Homo sapiens GBE1 – 1,4-alpha-glucan-branching enzyme (entries 1 to 264 of 1059)

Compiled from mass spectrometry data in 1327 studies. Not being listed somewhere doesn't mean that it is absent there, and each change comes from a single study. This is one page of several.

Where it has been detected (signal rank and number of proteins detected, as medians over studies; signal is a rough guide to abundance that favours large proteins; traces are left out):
- cultured adipocytes  #77 of 6000 (1 study)
- brown adipocytes  #94 of 3100 (1 study)
- adipocytes  #110 of 3700 (2 studies, 68 to 150)
- skin mast cells  #110 of 2900 (1 study)
- adipose tissue mast cells  #110 of 3000 (1 study)
- synovial fibroblasts  #180 of 6000 (1 study)
- pericytes  #200 of 6500 (1 study)
- myoblasts  #140 of 2700 (2 studies, 94 to 190)
- Tig120 fibroblasts  #170 of 3500 (1 study)
- endothelial cells  #190 of 4300 (1 study)
- osteoblasts  #260 of 7100 (1 study)
- placenta barrier model  #270 of 7000 (1 study)
- myoblasts (Homo sapiens with Zika virus)  #200 of 3300 (1 study)
- pericytes (Homo sapiens with Human immunodeficiency virus 1 with Severe acute respiratory syndrome coronavirus 2)  #280 of 6500 (1 study)
- lung microvascular endothelial cells  #240 of 4600 (1 study)
- pericytes (Homo sapiens with Severe acute respiratory syndrome coronavirus 2)  #290 of 6500 (1 study)
- internal thoracic artery endothelial cells  #200 of 3000 (1 study)
- meibomian gland carcinoma cells  #230 of 3800 (1 study)
- HepaRG cells  #180 of 2200 (3 studies, 130 to 290)
- articular chondrocytes  #240 of 4000 (2 studies, 220 to 250)
- UMRC-2 cells  #190 of 2400 (1 study)
- cartilage chondrocytes  #220 of 3100 (1 study)
- skin-derived mast cells  #260 of 4100 (1 study)
- podocytes  #220 of 2700 (2 studies, 200 to 240)
- subcutaneous adipose tissue  #240 of 3100 (4 studies, 180 to 550)
- dermal lymphatic endothelial cells  #290 of 4600 (1 study)
- bone marrow mesenchymal stromal cells  #300 of 4800 (2 studies, 200 to 410)
- MRC-5 cells (Homo sapiens with Simian adenovirus Y25 with Severe acute respiratory syndrome coronavirus 2)  #330 of 5900 (1 study)
- neutrophils  #250 of 3100 (4 studies, 160 to 340)
- adrenal gland  #370 of 6300 (3 studies, 230 to 720)
- NB4 cells  #330 of 4900 (2 studies)
- KG-1a cells  #380 of 6000 (1 study)
- SKM-1 cells  #380 of 6000 (1 study)
- HUVEC  #380 of 6000 (7 studies, 270 to 1100)
- BJ-5ta cells  #400 of 6400 (1 study)
- bone marrow stromal cells  #260 of 2800 (2 studies, 210 to 310)
- primary hepatocytes  #360 of 4900 (3 studies, 300 to 450)
- U-87 MG cells  #380 of 5200 (4 studies, 120 to 1200)
- skeletal muscle myotubes  #310 of 3400 (2 studies, 230 to 380)
- Kasumi-1 cells  #350 of 4500 (3 studies, 280 to 460)
- cancer-associated fibroblasts  #430 of 6700 (2 studies, 360 to 500)
- left ventricle  #380 of 5000 (5 studies, 360 to 990)
- low-density neutrophils  #300 of 3200 (1 study)
- hepatocyte spheroids  #300 of 3200 (3 studies, 200 to 380)
- gingival fibroblasts (Homo sapiens with Human alphaherpesvirus 1)  #390 of 5200 (1 study)
- U1 cells (Homo sapiens with Human immunodeficiency virus 1)  #430 of 6400 (1 study)
- skin fibroblasts  #350 of 4100 (9 studies, middle half 230 to 460)
- liver  #380 of 4700 (21 studies, middle half 250 to 550)
- foreskin fibroblasts  #300 of 3000 (3 studies, 210 to 1000)
- bone marrow stromal stem cells  #340 of 3700 (1 study)
- liver spheroids  #350 of 3700 (2 studies, 310 to 400)
- kidney tubular epithelial cells  #560 of 9200 (1 study)
- blood outgrowth endothelial cells  #530 of 8300 (1 study)
- cardiac fibroblasts  #330 of 3200 (2 studies, 220 to 440)
- hepatocytes  #360 of 3500 (7 studies, 240 to 790)
- MDA-MB-231-LM2 cells  #450 of 5600 (1 study)
- blood neutrophils  #360 of 3500 (10 studies, middle half 290 to 940)
- iPSC-derived myoblasts  #460 of 5700 (1 study)
- SGBS preadipocytes  #320 of 2600 (1 study)
- granulosa cells  #390 of 4000 (4 studies, 350 to 660)
- prostate tumor orthograft (Homo sapiens with Mus musculus)  #340 of 3000 (1 study)
- MRC-5 cells  #370 of 3500 (3 studies, 370 to 640)
- aortic smooth muscle cells  #460 of 5300 (1 study)
- ARPE-19 cells  #510 of 6600 (2 studies, 300 to 720)
- Hs68 cells  #220 of 1200 (1 study)
- fibroblasts  #530 of 6800 (5 studies, 290 to 2200)
- olfactory neuroepithelial cells  #350 of 2900 (1 study)
- cartilage  #160 of 620 (1 study)
- aortic endothelial cells  #520 of 6100 (2 studies, 360 to 670)
- dermal fibroblasts  #480 of 5300 (10 studies, middle half 370 to 980)
- OPM-2 cells  #610 of 8100 (1 study)
- brain microvascular endothelial cells  #470 of 4900 (5 studies, 430 to 790)
- KGN cells  #430 of 4100 (3 studies, 210 to 500)
- bronchial epithelial cells (Homo sapiens with Severe acute respiratory syndrome-related coronavirus)  #500 of 5400 (1 study)
- testicular peritubular cells  #340 of 2600 (2 studies, 310 to 380)
- SNU-423 cells  #560 of 6600 (1 study)
- dental pulp stem cells  #450 of 4400 (1 study)
- HFF-1 cells (Homo sapiens with Monkeypox virus)  #380 of 3000 (1 study)
- RS4;11 cells  #530 of 5800 (1 study)
- oocytes  #310 of 1900 (1 study)
- lung endothelial cells  #660 of 8500 (1 study)
- TIG-3 cells  #590 of 6700 (1 study)
- visceral adipose tissue  #340 of 2300 (3 studies, 250 to 360)
- HFFF-TERT fibroblasts (Homo sapiens with Vaccinia virus)  #610 of 6900 (2 studies, 590 to 620)
- bronchial epithelial cells (Homo sapiens with Severe acute respiratory syndrome coronavirus 2)  #540 of 5400 (1 study)
- liver endothelial cells  #680 of 8400 (1 study)
- HFFF-TERT fibroblasts  #610 of 6900 (2 studies, 600 to 620)
- myotubes  #370 of 2500 (3 studies, 94 to 820)
- valve interstitial cells  #650 of 7600 (1 study)
- OECM-1 cells  #610 of 6700 (1 study)
- iPSC-derived retinal pigment epithelium  #660 of 7600 (1 study)
- NALM-6 cells  #690 of 8100 (1 study)
- pancreatic stellate cells  #390 of 2600 (2 studies, 270 to 510)
- QH cells  #450 of 3500 (1 study)
- interventricular septum  #570 of 5400 (1 study)
- brain endothelial cells  #720 of 8500 (1 study)
- Mono-Mac-6 cells  #610 of 6000 (1 study)
- HPNE cells  #550 of 4900 (1 study)
- stem cell-derived cardiomyocyte aggregates  #500 of 4000 (1 study)
- metastatic pancreatic ductal adenocarcinoma tumor  #670 of 7000 (1 study)
- LM3 cells  #580 of 5300 (1 study)
- urothelial tumor cells  #490 of 3700 (1 study)
- left atrial appendage  #380 of 2200 (1 study)
- kidney endothelial cells  #750 of 8500 (1 study)
- heart left ventricle  #460 of 3100 (5 studies, 290 to 1000)
- cardiac endothelial cells  #760 of 8400 (1 study)
- left atrium  #600 of 5300 (1 study)
- carotid artery  #390 of 2200 (1 study)
- type 1 skeletal muscle fibers  #360 of 1900 (1 study)
- intestinal epithelial cell monolayers  #620 of 5500 (1 study)
- bone marrow mesenchymal stem cells  #530 of 4000 (3 studies, 400 to 870)
- SNU-475 cells  #270 of 1000 (1 study)
- mesenchymal stem cells  #670 of 6300 (3 studies, 300 to 1300)
- HFFF-TERT fibroblasts (Homo sapiens with Human betaherpesvirus 5)  #710 of 7000 (2 studies, 490 to 920)
- HFF-1 cells  #590 of 4700 (4 studies, 420 to 1300)
- coronary artery endothelial cells  #540 of 3900 (4 studies, 200 to 1200)
- BJ fibroblasts  #430 of 2500 (1 study)
- U251 cells  #640 of 5400 (3 studies, 270 to 640)
- umbilical artery  #190 of 500 (1 study)
- soleus muscle  #600 of 4700 (2 studies, 400 to 800)
- MOLM-13 cells  #620 of 4800 (4 studies, 240 to 1900)
- PL-21 cells  #670 of 5700 (1 study)
- vertebra bone marrow  #660 of 5400 (1 study)
- adrenal medulla  #440 of 2400 (1 study)
- hTERT RPE-1 cells  #750 of 7100 (3 studies, 500 to 860)
- type 2 skeletal muscle fibers  #390 of 1900 (1 study)
- osteosarcoma cells  #760 of 7100 (1 study)
- endometrial stromal cells  #320 of 1300 (1 study)
- HSMM-C3 cells  #580 of 4100 (1 study)
- EA.hy926 cells  #800 of 7900 (2 studies, 640 to 960)
- SUM159PT cells  #670 of 5600 (6 studies, 270 to 1800)
- hepatic stellate cells  #720 of 6400 (1 study)
- PC-3 cells  #730 of 6400 (9 studies, middle half 440 to 890)
- WI-38 cells  #460 of 2500 (1 study)
- Hs 578T cells  #690 of 5600 (2 studies, 330 to 1000)
- infrarenal aorta  #440 of 2300 (1 study)
- cervical squamous cell carcinoma cells  #730 of 6300 (1 study)
- umbilical vein endothelial cells  #590 of 4100 (6 studies, 300 to 880)
- RC-K8 cells  #820 of 7800 (1 study)
- endothelial colony forming cells  #850 of 8300 (1 study)
- NCI-H838 cells  #520 of 3100 (1 study)
- menstrual blood-derived mesenchymal stem cells  #330 of 1300 (1 study)
- myospheres  #460 of 2500 (1 study)
- H226 cells  #520 of 3100 (1 study)
- choroid plexus organoids  #750 of 6300 (1 study)
- HFFF2 cells  #770 of 6700 (1 study)
- SeAx cells  #560 of 3500 (1 study)
- LX-2 cells  #810 of 7300 (2 studies, 770 to 850)
- prostate cancer organoids  #800 of 7100 (1 study)
- OV81.2 cells  #810 of 7200 (1 study)
- 3D bone model  #560 of 3300 (1 study)
- BxPC-3 cells  #560 of 3300 (3 studies, 550 to 890)
- right ventricle myocardium  #490 of 2600 (1 study)
- KBM-7 cells  #840 of 7500 (1 study)
- renal proximal tubular epithelial cells (Homo sapiens with BK polyomavirus)  #840 of 7500 (1 study)
- pelvis bone marrow  #730 of 5500 (1 study)
- MM6 cells  #760 of 5900 (1 study)
- HCCLM3 cells  #760 of 5800 (1 study)
- A-498 cells  #730 of 5300 (2 studies, 720 to 730)
- cholangiocytes  #860 of 7500 (1 study)
- HepAD38 cells  #660 of 4400 (1 study)
- SK-HEP-1 cells  #610 of 3600 (1 study)
- lens  #300 of 880 (2 studies, 280 to 320)
- SK-MEL-147 cells  #900 of 8000 (1 study)
- H4 cells  #720 of 5100 (1 study)
- right atrium  #730 of 5200 (2 studies, 630 to 840)
- lymphoma cell lines  #970 of 9100 (1 study)
- urothelial cells  #880 of 7500 (1 study)
- renal proximal tubular epithelial cells  #890 of 7500 (1 study)
- ECRF24 cells  #590 of 3300 (1 study)
- IMR-90 cells  #890 of 7500 (1 study)
- LP-1 cells  #930 of 8100 (1 study)
- AML blasts  #790 of 5800 (2 studies, 690 to 880)
- RCC4 cells  #820 of 6300 (1 study)
- urothelial tumoroids  #640 of 3800 (1 study)
- THP-1 cells (Homo sapiens with Mycobacterium marinum)  #580 of 3100 (1 study)
- SaOS-2 cells  #870 of 7000 (1 study)
- fibroblasts (Homo sapiens with human cytomegalovirus)  #850 of 6600 (1 study)
- SIG-M5 cells  #800 of 5800 (1 study)
- DKFZ-BT66 cells  #800 of 5700 (1 study)
- synovial membrane  #880 of 7000 (1 study)
- HFF-1 cells (Homo sapiens with Human betaherpesvirus 5)  #760 of 5100 (1 study)
- urothelial cells (Homo sapiens with BK polyomavirus)  #920 of 7500 (1 study)
- retinal pigment epithelium  #900 of 7100 (1 study)
- 451Lu cells  #670 of 4000 (1 study)
- myocardium  #570 of 2800 (1 study)
- enteroids  #850 of 6300 (1 study)
- U937 cells  #780 of 5400 (6 studies, 520 to 1200)
- ES-2 cells  #740 of 4800 (1 study)
- UPMM3 cells  #610 of 3200 (1 study)
- ML-2 cells  #820 of 5800 (1 study)
- RPE1 cells  #600 of 3000 (5 studies, 360 to 950)
- UPMM2 cells  #590 of 3000 (1 study)
- bronchoalveolar lavage fluid  #620 of 3200 (2 studies, 370 to 860)
- KG-1 cells  #840 of 6000 (1 study)
- LM2 cells  #940 of 7400 (1 study)
- OMM2.5 cells  #630 of 3400 (1 study)
- fibroblasts (Homo sapiens with Murine respirovirus)  #930 of 7300 (1 study)
- UPMD2 cells  #620 of 3200 (1 study)
- ME-1 cells  #830 of 5800 (1 study)
- mesangial cells  #920 of 6800 (1 study)
- B-ALL cells  #470 of 1800 (1 study)
- A549 cells (Homo sapiens with Simian adenovirus Y25 with Severe acute respiratory syndrome coronavirus 2)  #890 of 6400 (1 study)
- HFFF-TERT fibroblasts (Homo sapiens with human cytomegalovirus)  #850 of 5800 (1 study)
- SCC13 cells  #740 of 4400 (1 study)
- lymphoblastoid cells  #670 of 3600 (2 studies, 630 to 720)
- A1847 cells  #740 of 4400 (1 study)
- Hep3B2.1-7 cells  #920 of 6600 (1 study)
- bone marrow mesenchymal progenitor cells  #670 of 3500 (1 study)
- A549-hACE2 cells  #940 of 6700 (1 study)
- colon cancer cells  #910 of 6100 (1 study)
- bladder cancer cell lines  #820 of 4900 (1 study)
- pelvis  #870 of 5400 (1 study)
- germinal vesicle oocytes  #910 of 6000 (1 study)
- iPSC-derived endothelial cells  #970 of 6700 (1 study)
- NCI-H1975 cells  #880 of 5500 (2 studies, 860 to 890)
- skeletal muscle  #550 of 2100 (17 studies, middle half 400 to 580)
- 1BR3-hTERT cells  #1000 of 7400 (1 study)
- Huh1 cells  #920 of 5900 (2 studies, 520 to 1300)
- PLB-985 cells  #920 of 5900 (1 study)
- thoracic aorta  #990 of 6800 (1 study)
- MDA-MB-231 cells  #790 of 4300 (38 studies, middle half 550 to 1200)
- peripheral blood leukocytes  #770 of 4100 (1 study)
- kidney cortex  #830 of 4600 (2 studies, 820 to 830)
- 1321N1 cells  #1300 of 11000 (1 study)
- A549-hACE2 cells (Homo sapiens with Severe acute respiratory syndrome coronavirus 2)  #990 of 6700 (1 study)
- 92-1 cells  #660 of 2900 (1 study)
- liver sinusoidal endothelial cells  #1000 of 6800 (1 study)
- THP-1 macrophages (Homo sapiens with Vaccinia virus)  #1000 of 7200 (1 study)
- CD34+ hematopoietic stem/progenitor cells  #1000 of 7000 (1 study)
- NCI-H2030 cells  #930 of 5600 (2 studies, 760 to 1100)
- blood  #720 of 3400 (1 study)
- NCI-H660 cells  #1200 of 9500 (1 study)
- bile  #560 of 2000 (2 studies, 490 to 630)
- heart  #660 of 2800 (5 studies, 530 to 790)
- MIA PaCa-2 cells  #900 of 5100 (13 studies, middle half 750 to 1100)
- WPMY-1 cells  #700 of 3100 (1 study)
- low-grade serous ovarian cancer cells  #740 of 3400 (1 study)
- giant cell tumor of bone cells  #1100 of 7000 (1 study)
- limbal epithelial stem cells  #810 of 4100 (1 study)
- anterior lens capsule  #940 of 5500 (1 study)
- RPMI-8226 cells  #890 of 4900 (3 studies, 360 to 920)
- kidney tubulointerstitium  #1100 of 6800 (1 study)
- HFFF2 cells (Homo sapiens with Human betaherpesvirus 5)  #1100 of 6800 (1 study)
- intestinal organoid monolayers (Homo sapiens with microbial community)  #1000 of 6300 (1 study)
- gingival crevicular fluid (Homo sapiens with microbial community)  #640 of 2500 (1 study)
- BT40 cells  #880 of 4600 (1 study)
- platelets  #750 of 3300 (6 studies, 570 to 980)
- tubulointerstitium  #470 of 1300 (1 study)
- KURAMOCHI cells  #940 of 5100 (1 study)
- HMEC-1 cells  #760 of 3300 (1 study)
- pancreas  #890 of 4500 (5 studies, 680 to 2000)
- glomeruli  #820 of 3800 (2 studies, 640 to 1000)
- lentoid bodies  #1200 of 8700 (1 study)
- SK-OV-3 cells  #880 of 4400 (4 studies, 750 to 1300)
- BT-549 cells  #1000 of 5900 (4 studies, 810 to 1900)
- WM239A cells  #1100 of 7200 (1 study)
- SET-2 cells  #1000 of 5900 (1 study)
- skull bone marrow  #880 of 4300 (1 study)
- glioblastoma cells  #950 of 5000 (6 studies, 540 to 2400)
- muscle-tendon tissue  #740 of 3000 (1 study)
- pancreatic neuroendocrine neoplasm  #1100 of 7000 (1 study)
- jejunal enteroids  #1100 of 6700 (1 study)
- nasal secretions  #510 of 1400 (1 study)